== GNG11 (Guanine nucleotide-binding protein G(I)/G(S)/G(O) subunit gamma-11), Homo sapiens ==

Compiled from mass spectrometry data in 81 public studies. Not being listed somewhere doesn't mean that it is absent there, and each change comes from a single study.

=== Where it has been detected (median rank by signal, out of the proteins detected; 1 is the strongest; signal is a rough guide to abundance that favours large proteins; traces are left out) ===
* blood platelets — #730 of 2600 (4 studies, 610 to 2700)
* platelets — #920 of 3500 (5 studies, 660 to 1700)
* blood serum — #640 of 1300 (1 study)
* endothelial colony forming cells — #1700 of 8300 (1 study)
* cardiac endothelial cells — #1900 of 8400 (1 study)
* muscle-tendon tissue — #1200 of 3000 (1 study)
* liver endothelial cells — #2000 of 8400 (1 study)
* lung endothelial cells — #2000 of 8500 (1 study)
* blood outgrowth endothelial cells — #2100 of 8300 (1 study)
* coronary artery endothelial cells — #1600 of 4800 (1 study)
* kidney endothelial cells — #2200 of 8500 (1 study)
* liver sinusoidal endothelial cells — #2100 of 6800 (1 study)
* HCC1937 cells — #1600 of 4100 (1 study)
* interventricular septum — #1900 of 5400 (1 study)
* placental villi — #1600 of 3200 (1 study)
* left ventricle — #2000 of 5000 (3 studies, 2000 to 3500)
* MEL202 R625G-DEG cells — #2600 of 7900 (1 study)
* umbilical vein endothelial cells — #2200 of 5600 (2 studies, 1400 to 3000)
* U-87 MG cells — #2600 of 7900 (2 studies, 1600 to 3600)
* lung — #2700 of 8300 (2 studies, 2400 to 2900)
* brain endothelial cells — #2800 of 8500 (1 study)
* occipital artery — #2000 of 4200 (1 study)
* right atrium — #2200 of 5200 (2 studies, 2000 to 2400)
* hepatic stellate cells — #2500 of 6400 (1 study)
* aortic endothelial cells — #3200 of 8600 (1 study)
* heart left ventricle — #2900 of 6800 (2 studies, 2200 to 3600)
* placental villi (Homo sapiens with Zika virus) — #2100 of 3200 (1 study)
* nasal mucosa — #2300 of 4000 (1 study)
* skeletal muscle — #2100 of 3100 (2 studies, 1400 to 2800)
* left atrium — #2700 of 5300 (1 study)
* temporal artery — #2500 of 4200 (1 study)
* paraganglioma — #2300 of 3500 (1 study)
* MRC-5 cells — #3000 of 5900 (1 study)
* endothelial cells — #2600 of 4300 (1 study)
* melanoma — #3400 of 7300 (1 study)
* myocardium — #3100 of 6000 (1 study)
* MRC-5 cells (Homo sapiens with Simian adenovirus Y25 with Severe acute respiratory syndrome coronavirus 2) — #3300 of 5900 (1 study)
* heart — #3000 of 4400 (1 study)
* THP-1 macrophages — #3200 of 4900 (1 study)
* MDA-MB-231 cells — #4400 of 9300 (3 studies, 3500 to 6700)
* HUVEC — #4500 of 8900 (2 studies, 2800 to 6200)
* A549 cells — #4300 of 8000 (3 studies, 4000 to 6200)
* liver — #4600 of 7500 (2 studies, 4500 to 4600)
* proximal tubular epithelial cells — #4300 of 6400 (1 study)
* EA.hy926 cells — #4800 of 7900 (2 studies, 3400 to 6200)
* prefrontal cortex — #5300 of 8500 (1 study)
* glioblastoma cells — #5400 of 8700 (2 studies, 5000 to 5800)
* SW480 cells — #5400 of 8500 (1 study)
* HT-1080 cells — #5500 of 8900 (1 study)
* MD55A3 cells — #5200 of 7700 (1 study)
* mesenchymal stem cells — #5200 of 7500 (1 study)
* ovarian tumor — #6200 of 8900 (1 study)

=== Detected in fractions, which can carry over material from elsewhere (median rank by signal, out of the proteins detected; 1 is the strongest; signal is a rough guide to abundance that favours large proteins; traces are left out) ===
* SH-SY5Y cells, plasma membrane — #310 of 4600 (1 study)
* NBL-S cells, plasma membrane — #560 of 4800 (1 study)
* blood plasma, extracellular vesicles — #410 of 1800 (2 studies, 140 to 680)
* MDA-MB-231 cells, extracellular vesicles — #500 of 2000 (1 study)
* neuroblastoma xenograft, plasma membrane — #1300 of 4400 (1 study)

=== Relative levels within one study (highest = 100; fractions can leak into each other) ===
* T47D cells 100, CAL-51 cells 80, MDA-MB-157 cells 35, HCC1143 cells 22, down to BT-20 cells 16
* REH cells 100, SUP-B15 cells 42, MHH-CALL-4 cells 38, SEM cells 29, down to PEER cells 3
* white adipose tissue 100, stromal vascular fraction 86

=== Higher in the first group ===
* LYN knockout vs wild type — secreted proteins in serum-free conditioned medium of human HS-5 bone marrow stromal cells — quantified only in LYN KO (n=3)
* RSL3 vs vehicle (DMSO) — human HT-1080 fibrosarcoma cells — 1.8× (n=3)
* IFNγ (250 U/ml, 48 h) vs untreated — human MD55A3 melanoma cells — 9.3× (n=2)
* IFN-γ (48 h) vs no IFN-γ, both with PTP4A1 siRNA — human NCI-H1944 lung adenocarcinoma cells — 1.3× (n=3)
* day 3 vs day 0 of neuronal induction, 2D culture — human ReNcell neural stem cells differentiated into neurons — 1.6× (n=2)
* day 8 vs day 0 of neuronal induction, 2D culture — human ReNcell neural stem cells differentiated into neurons — 2.7× (n=2)
* day 18 vs day 0 of neuronal induction, 2D culture — human ReNcell neural stem cells differentiated into neurons — 2.2× (n=2)
* CTCF degradation by IAA (24 h) vs untreated — human SEM B-cell acute lymphoblastic leukemia cells carrying an auxin-inducible degron on CTCF — 1.9× (n=3)
* CTCF degradation by IAA (48 h) vs untreated — human SEM B-cell acute lymphoblastic leukemia cells carrying an auxin-inducible degron on CTCF — 2.5× (n=3)
* retinoic acid then retinoic acid plus TPA in 10% FBS for 6 days vs undifferentiated — human SH-SY5Y neuroblastoma cells — 5.5× (n=3)
* retinoic acid then retinoic acid plus TPA in 3% FBS for 6 days vs undifferentiated — human SH-SY5Y neuroblastoma cells — 3.7× (n=3)
* laminar shear stress vs static — human umbilical vein endothelial cells (HUVEC) cultured under flow or static conditions — 1.7× (n=4)
* reconditioning with whole blood vs decellularized — tissue-engineered human veins — 1.6× (n=15)

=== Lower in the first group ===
* conversion into adipocyte-like cells vs non-converted fibroblasts — normal human dermal fibroblasts cultured in vitro — 4.2× (n=6)
* narciclasine (24 h) vs DMSO — human HMC3 microglial cells — 3.1× (n=3)
* JC polyomavirus infection (day 21) vs mock infection — small extracellular vesicles from the supernatant of human iPSC-derived astrocytes — 2× (n=4)
* JC polyomavirus infection (day 28) vs mock infection — small extracellular vesicles from the supernatant of human iPSC-derived astrocytes — 1.7× (n=4)
* differentiation day 1 (24 h) vs proliferating myoblasts (day -1) — immortalized human KM155C25 skeletal muscle satellite cells — 1.3× (n=3)
* differentiation day 2 (48 h) vs proliferating myoblasts (day -1) — immortalized human KM155C25 skeletal muscle satellite cells — 1.5× (n=3)
* differentiation day 3 (72 h) vs proliferating myoblasts (day -1) — immortalized human KM155C25 skeletal muscle satellite cells — 1.5× (n=3)
* differentiation day 4 (96 h) vs proliferating myoblasts (day -1) — immortalized human KM155C25 skeletal muscle satellite cells — 1.6× (n=3)
* lung tumor vs normal tumor-adjacent tissue — lung tissue of non-small cell lung cancer patients — 3.1× (n=25)
* KSR1 knockout vs parental — human SK-MEL-239 BRAF V600E melanoma cells — 7.8× (n=3)

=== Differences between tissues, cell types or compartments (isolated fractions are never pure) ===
* immortalized HCMEC/D3 cells vs primary HBMVEC — Homo sapiens — 9.2× lower (n=3)